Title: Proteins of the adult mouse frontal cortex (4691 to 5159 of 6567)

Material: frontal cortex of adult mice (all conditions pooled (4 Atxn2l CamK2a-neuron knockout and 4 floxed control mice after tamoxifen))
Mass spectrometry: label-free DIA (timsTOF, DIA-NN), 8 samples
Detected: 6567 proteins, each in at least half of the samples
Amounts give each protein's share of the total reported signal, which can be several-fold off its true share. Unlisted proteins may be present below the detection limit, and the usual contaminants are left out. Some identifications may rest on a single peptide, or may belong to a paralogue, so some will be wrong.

Rank	Gene	Protein	Matched species	Share (ppm)	Detected in
4691	RNPEPL1			11	6/8
4692	MED30			11	8/8
4693	SNRNP27			11	8/8
4694	IRS2			11	8/8
4695	MFN1			11	8/8
4696	RIN1			11	8/8
4697	USP25			11	8/8
4698	CPSF2			11	8/8
4699	NPR2			11	8/8
4700	IKBKG			11	8/8
4701	FBXO44			11	8/8
4702	SNX13			11	7/8
4703	KIF21B			11	8/8
4704	SUN1			11	8/8
4705	KCTD21			11	8/8
4706	GRSF1			11	8/8
4707	PDZD11			11	8/8
4708	SH2D3C			11	8/8
4709	AP3M1			11	8/8
4710	CCNYL1			11	8/8
4711	USP30			11	8/8
4712	SPATS2L			11	8/8
4713	TSPAN9			11	7/8
4714	ABCC4			11	8/8
4715	PAK6			11	8/8
4716	KCNH3			11	8/8
4717	CCDC85B			11	8/8
4718	ATXN1			11	7/8
4719	SYNPR			11	8/8
4720	RBM5			11	8/8
4721	NUDT4			11	8/8
4722	PRKG2			11	8/8
4723	SOS1			10	8/8
4724	STT3A			10	8/8
4725	HSPB8			10	8/8
4726	RBM4B			10	8/8
4727	CLCN2			10	8/8
4728	CTNNA3			10	8/8
4729	ZMYND11			10	8/8
4730	PDIA5			10	7/8
4731	MED7			10	8/8
4732	TCF20			10	8/8
4733	CTBP2			10	8/8
4734	WIPI1			10	6/8
4735	STON2			10	8/8
4736	GRIK5			10	8/8
4737	MYL4			10	8/8
4738	THOC5			10	8/8
4739	DPP8			10	6/8
4740	DACT3			10	8/8
4741	ZNRF1			10	8/8
4742	CNOT2			10	8/8
4743	INTS12			10	5/8
4744	LRRTM2			10	8/8
4745	IPO4			10	8/8
4746	LMO4			10	8/8
4747	PI4KB			10	8/8
4748	UAP1L1			10	8/8
4749	RIMS4			10	8/8
4750	COIL			10	8/8
4751	CIC			10	8/8
4752	MKRN1			10	8/8
4753	FGFR1			10	8/8
4754	C1orf43			10	8/8
4755	PTGS1			10	8/8
4756	LDB1			10	8/8
4757	DENND5B			10	8/8
4758	FAM20B			10	8/8
4759	CNNM2			10	8/8
4760	TXNDC15			10	8/8
4761	ACAP3			10	8/8
4762	CASKIN2			10	8/8
4763	CCDC92B			10	8/8
4764	IL1RAP			10	8/8
4765	PJA1			10	8/8
4766	NKRF			10	8/8
4767	PTGFRN			10	8/8
4768	ZFAND3			10	7/8
4769	RPF2			10	8/8
4770	TDRD7			10	7/8
4771	CEP135			10	7/8
4772	ATXN3			10	7/8
4773	PPP1R3D			10	8/8
4774	FOXK1			10	8/8
4775	GFM2			10	8/8
4776	ITIH5			10	8/8
4777	ZMAT3			10	8/8
4778	GCC1			10	8/8
4779	MLYCD			10	7/8
4780	HBS1L			10	8/8
4781	IWS1			10	8/8
4782	ITGAM			10	7/8
4783	SOWAHA			10	8/8
4784	YPEL5			10	8/8
4785	PNPLA8			10	8/8
4786	TOR1B			10	8/8
4787	KLHL11			10	8/8
4788	CRNKL1			10	8/8
4789	ELAVL2			10	8/8
4790	FAT1			10	8/8
4791	DUSP10			10	8/8
4792	PPFIBP2			10	8/8
4793	TOP3B			10	8/8
4794	CNIH1			10	8/8
4795	MEGF9			10	8/8
4796	KCNB2			10	8/8
4797	SPATS2			9.9	8/8
4798	GTF2A1			9.9	6/8
4799	MIEF1			9.9	8/8
4800	AHDC1			9.9	8/8
4801	TECPR2			9.9	8/8
4802	C9orf78			9.9	8/8
4803	MRPS5			9.9	4/8
4804	EXTL3			9.9	8/8
4805	AMIGO1			9.9	8/8
4806	EDEM3			9.9	8/8
4807	GRIK3			9.9	8/8
4808	FBXO10			9.9	8/8
4809	PHLPP1			9.9	7/8
4810	DNAJC27			9.9	8/8
4811	SGSM2			9.9	8/8
4812	CDK5R1			9.9	8/8
4813	TMBIM6			9.9	8/8
4814	TBC1D19			9.9	8/8
4815	CCN2			9.8	8/8
4816	PCMTD1			9.8	7/8
4817	TAF6			9.8	8/8
4818	PDCL			9.8	8/8
4819	CNOT11			9.8	7/8
4820	NR2C2			9.8	7/8
4821	GPC6			9.8	8/8
4822	CGNL1			9.8	8/8
4823	NCOR2			9.8	8/8
4824	FAH			9.8	8/8
4825	CARMIL1			9.8	8/8
4826	CDH12			9.8	8/8
4827	NFIX			9.8	8/8
4828	YEATS4			9.8	8/8
4829	RRAS			9.8	8/8
4830	NUDT12			9.8	6/8
4831	FBXO38			9.8	8/8
4832	COG7			9.8	8/8
4833	GPAT4			9.7	8/8
4834	SMARCD3			9.7	8/8
4835	CNTN6			9.7	8/8
4836	AGBL4			9.7	8/8
4837	AQP4			9.7	5/8
4838	PPFIA1			9.7	8/8
4839	GDPD5			9.7	7/8
4840	PRAG1			9.7	8/8
4841	ABRACL			9.7	8/8
4842	MRPS14			9.7	7/8
4843	PHIP			9.7	8/8
4844	RNF146			9.7	7/8
4845	XPNPEP3			9.7	8/8
4846	ITGB5			9.6	8/8
4847	AFF4			9.6	8/8
4848	SAMD14			9.6	8/8
4849	PRKCZ			9.6	8/8
4850	EXOSC1			9.6	8/8
4851	MRPL47			9.6	8/8
4852	CBR4			9.6	5/8
4853	RIPOR2			9.6	8/8
4854	TMEM132E	Transmembrane protein 132E	Ursus americanus	9.6	8/8
4855	TERF2IP			9.6	8/8
4856	RND2			9.6	7/8
4857	DHRS7B			9.5	8/8
4858	STAMBPL1			9.5	8/8
4859	RYR3			9.5	8/8
4860	SLC25A24			9.5	8/8
4861	FRMPD3			9.5	8/8
4862	KPTN			9.5	8/8
4863	POLR3D			9.5	7/8
4864	GGA2			9.5	8/8
4865	HSD17B11			9.5	6/8
4866	VAV3			9.5	8/8
4867	GAS2L1			9.5	8/8
4868	SNAP23			9.5	8/8
4869	ANO8			9.5	8/8
4870	ULK2			9.5	8/8
4871	SETD2			9.5	8/8
4872	CHCHD1			9.5	5/8
4873	MTM1			9.4	8/8
4874	PATL1			9.4	8/8
4875	UNC45A			9.4	8/8
4876	RNF150			9.4	8/8
4877	LRCH1			9.4	8/8
4878	HS6ST2			9.4	8/8
4879	MRPS28			9.4	8/8
4880	MMAA			9.4	8/8
4881	CFI			9.4	7/8
4882	RPS6KA6			9.4	8/8
4883	CEP41			9.4	8/8
4884	GPX3			9.3	8/8
4885	PTRHD1			9.3	4/8
4886	HNRNPA1			9.3	7/8
4887	RAI14			9.3	8/8
4888	BET1L			9.3	6/8
4889	RABEP2			9.3	8/8
4890	PCNX3			9.3	8/8
4891	XPO6			9.3	8/8
4892	SATB1			9.3	8/8
4893	HCN3			9.3	8/8
4894	USF1			9.3	8/8
4895	FBXW2			9.3	7/8
4896	TK2			9.3	7/8
4897	MSTO1			9.3	7/8
4898	TLK2			9.2	8/8
4899	MBNL1			9.2	8/8
4900	HECA			9.2	8/8
4901	CDK13			9.2	8/8
4902	FYCO1			9.2	7/8
4903	SPOCK3			9.2	7/8
4904	UBAP1			9.2	8/8
4905	SP4			9.2	8/8
4906	GLRA2			9.2	8/8
4907	CRADD			9.2	8/8
4908	FGFR3			9.2	8/8
4909	XDH			9.2	8/8
4910	Ccdc127	CC127 protein	Chionis minor	9.2	8/8
4911	TCAF1			9.2	5/8
4912	NYAP1			9.1	8/8
4913	NINJ1			9.1	8/8
4914	KCTD1			9.1	8/8
4915	TNS3			9.1	8/8
4916	EGR3			9.1	6/8
4917	TMCC3			9.1	6/8
4918	MOB2			9.1	8/8
4919	MORN4			9.1	6/8
4920	TMEM266	Transmembrane protein 266	Anas platyrhynchos	9.1	6/8
4921	MTMR3			9.1	8/8
4922	SUMO1			9.1	5/8
4923	ccdc136	Coiled-coil domain containing 136a	Sparus aurata	9.1	6/8
4924	THRA			9	8/8
4925	DGUOK			9	8/8
4926	MTR			9	8/8
4927	PDLIM7			9	7/8
4928	CETN2			9	6/8
4929	NAT10			9	8/8
4930	MROH1			9	7/8
4931	LINGO2			9	8/8
4932	SSH2			9	7/8
4933	DAXX			9	6/8
4934	SORCS1			9	8/8
4935	CWC22			9	8/8
4936	RNASE4			9	8/8
4937	KBTBD7			9	8/8
4938	CDC27			9	8/8
4939	SPECC1L			9	8/8
4940	UBL3			9	8/8
4941	MED21			9	8/8
4942	NOB1			9	8/8
4943	VAMP8			9	8/8
4944	FDFT1			8.9	7/8
4945	FIG4			8.9	8/8
4946	MRGBP			8.9	8/8
4947	SYNJ2			8.9	8/8
4948	ANPEP			8.9	8/8
4949	RHOF			8.9	7/8
4950	DHX36			8.9	8/8
4951	GABPA			8.9	8/8
4952	STX17			8.9	8/8
4953	WDTC1			8.9	8/8
4954	NCOR1			8.9	8/8
4955	GRID2			8.9	8/8
4956	STK38			8.9	8/8
4957	GTF3C3			8.9	8/8
4958	ATP9B			8.9	8/8
4959	SLC4A7			8.9	8/8
4960	POLR2C			8.8	6/8
4961	FHIP2A			8.8	8/8
4962	ZBTB20			8.8	8/8
4963	FAT3			8.8	8/8
4964	LMBRD2			8.8	8/8
4965	NUB1			8.8	8/8
4966	SGF29			8.8	8/8
4967	ZMYM3			8.8	8/8
4968	YBX3			8.8	5/8
4969	DPYD			8.8	5/8
4970	IGSF3			8.8	7/8
4971	ARHGAP10			8.8	8/8
4972	UNC13C			8.8	8/8
4973	POLR1D			8.8	8/8
4974	MINDY1			8.8	7/8
4975	EXOSC2			8.8	8/8
4976	RICTOR			8.8	8/8
4977	UNC80			8.8	8/8
4978	COL6A1			8.8	8/8
4979	MAF1			8.8	5/8
4980	GNPAT			8.8	8/8
4981	YOD1			8.8	8/8
4982	CPSF4			8.8	8/8
4983	DNMT1			8.8	8/8
4984	FOXK2			8.7	6/8
4985	PNOC			8.7	7/8
4986	ZNF644			8.7	8/8
4987	INTS7			8.7	8/8
4988	SEL1L			8.7	8/8
4989	ACP2			8.7	8/8
4990	SIRT5			8.7	8/8
4991	HTR1B			8.7	6/8
4992	CPSF1			8.7	8/8
4993	COL12A1			8.7	8/8
4994	ZFAND6			8.7	7/8
4995	GRK5			8.7	7/8
4996	KCTD10			8.7	7/8
4997	IAH1			8.7	7/8
4998	TBC1D1			8.7	8/8
4999	TFIP11			8.7	8/8
5000	ADGRG1			8.7	8/8
5001	KPNA6			8.7	8/8
5002	PORCN			8.7	5/8
5003	TRAPPC13			8.6	8/8
5004	PCYOX1			8.6	7/8
5005	DHCR24			8.6	8/8
5006	TMEM33			8.6	7/8
5007	CPT1C			8.6	6/8
5008	DDX25			8.6	6/8
5009	ARNT2			8.6	8/8
5010	TTBK2			8.6	8/8
5011	SSBP3			8.6	8/8
5012	PRKAG2			8.6	8/8
5013	BMAL1			8.6	8/8
5014	SNRPA			8.6	8/8
5015	PNKD			8.6	8/8
5016	FKBP5			8.5	8/8
5017	MORC2			8.5	8/8
5018	MRTFA			8.5	8/8
5019	AQR			8.5	8/8
5020	DNAJC28			8.5	8/8
5021	SEMA6D			8.5	8/8
5022	BCL2L1			8.5	6/8
5023	VWF			8.5	5/8
5024	STAMBP			8.5	6/8
5025	RAB27A			8.5	6/8
5026	KBTBD2			8.5	8/8
5027	SLC30A5			8.5	7/8
5028	MED16			8.5	8/8
5029	PTGES2			8.5	8/8
5030	RAVER1			8.4	8/8
5031	HERPUD2			8.4	6/8
5032	ZNF281			8.4	8/8
5033	EIF2B5			8.4	6/8
5034	NOL4			8.4	8/8
5035	POGLUT3			8.4	8/8
5036	FOXO3			8.4	7/8
5037	SLC25A35			8.4	8/8
5038	MAPKAPK2			8.4	8/8
5039	DPY19L1			8.4	7/8
5040	ARHGAP27			8.4	8/8
5041	FOXG1			8.4	8/8
5042	NFIA			8.4	6/8
5043	PRPF38A			8.4	8/8
5044	MORF4L2			8.4	7/8
5045	RXRB			8.4	8/8
5046	MAPK14			8.4	8/8
5047	SSBP2			8.3	8/8
5048	ACVR1			8.3	6/8
5049	GANC			8.3	7/8
5050	KLF13			8.3	8/8
5051	ZFYVE27			8.3	7/8
5052	CCDC86			8.3	7/8
5053	MINDY3			8.3	7/8
5054	DCUN1D4			8.3	8/8
5055	LRRC8B			8.3	8/8
5056	RBM27			8.3	8/8
5057	SLC6A11			8.3	6/8
5058	TMEM62			8.3	7/8
5059	VANGL2			8.2	8/8
5060	EIF2B4			8.2	8/8
5061	TMLHE			8.2	8/8
5062	GAB1			8.2	6/8
5063	GOLGA4			8.2	8/8
5064	MPPED2			8.2	8/8
5065	GEMIN8			8.2	8/8
5066	SHMT1			8.2	7/8
5067	RWDD2A			8.2	8/8
5068	GRWD1			8.2	8/8
5069	RPA3			8.2	8/8
5070	NMNAT2			8.2	8/8
5071	APBB2			8.2	5/8
5072	TGFA			8.2	8/8
5073	RSF1			8.2	8/8
5074	TTC38			8.2	7/8
5075	GNE			8.2	8/8
5076	GRIP2			8.2	8/8
5077	DOC2B			8.2	8/8
5078	FXYD7			8.2	8/8
5079	TRIM44			8.2	7/8
5080	CLIC6			8.2	7/8
5081	DHRS7			8.2	6/8
5082	MID2			8.1	8/8
5083	RPIA			8.1	8/8
5084	FRMPD4			8.1	8/8
5085	GLRX2			8.1	5/8
5086	DGCR8			8.1	8/8
5087	WDFY2			8.1	8/8
5088	PPP1R37			8.1	8/8
5089	KIAA1522	KIAA1522	Felis catus	8.1	8/8
5090	DCAF1			8.1	8/8
5091	BYSL			8.1	8/8
5092	GPR26			8.1	8/8
5093	GNPNAT1			8.1	8/8
5094	PHC2			8.1	8/8
5095	HMGCS2			8.1	7/8
5096	OSBPL3			8.1	7/8
5097	VKORC1L1			8.1	8/8
5098	TOX2			8.1	5/8
5099	RALGPS2			8.1	8/8
5100	KAT8			8	8/8
5101	FNDC3A			8	8/8
5102	TTC26			8	6/8
5103	CUL9			8	8/8
5104	DIXDC1			8	8/8
5105	SLC17A8			8	8/8
5106	CXXC1			8	8/8
5107	AMZ2			8	5/8
5108	SLIT1			8	8/8
5109	BORCS6			8	8/8
5110	EPHA5			8	8/8
5111	TTLL7			8	8/8
5112	INPP4B			8	8/8
5113	NHP2			7.9	5/8
5114	CASD1			7.9	4/8
5115	TBC1D9			7.9	7/8
5116	MEN1			7.9	8/8
5117	BCAR3			7.9	6/8
5118	KCTD13			7.9	8/8
5119	NELFCD			7.9	8/8
5120	SEC11A			7.9	8/8
5121	MTA3			7.9	8/8
5122	NRP2			7.9	8/8
5123	KCNH5			7.9	7/8
5124	SLC6A7			7.9	8/8
5125	MKRN2			7.9	8/8
5126	RFX3			7.9	7/8
5127	KEAP1			7.9	8/8
5128	EIF2A			7.9	8/8
5129	NEURL1B			7.9	6/8
5130	TLE3			7.9	8/8
5131	DPH6			7.9	8/8
5132	TKFC			7.9	8/8
5133	UXS1			7.9	8/8
5134	ACOX1			7.9	8/8
5135	NQO1			7.9	4/8
5136	CCSER2			7.8	7/8
5137	CLSTN2			7.8	6/8
5138	GALNT2			7.8	8/8
5139	CALCRL			7.8	8/8
5140	MSH2			7.8	8/8
5141	ZFAND2B			7.8	8/8
5142	SYNGR1			7.8	5/8
5143	CREBBP			7.8	8/8
5144	PTBP3			7.8	8/8
5145	RIC8B			7.8	7/8
5146	CCDC28B			7.8	8/8
5147	FBXL2			7.8	8/8
5148	ATG101			7.8	8/8
5149	SSX2IP			7.7	6/8
5150	CLEC2L			7.7	4/8
5151	GRB10			7.7	8/8
5152	PLEKHA7			7.7	8/8
5153	ESYT2			7.7	8/8
5154	FAXC			7.7	8/8
5155	ZFP28			7.7	4/8
5156	RAB28			7.7	8/8
5157	C1QBP			7.7	8/8
5158	PIK3CB			7.7	8/8
5159	KDM1A			7.7	8/8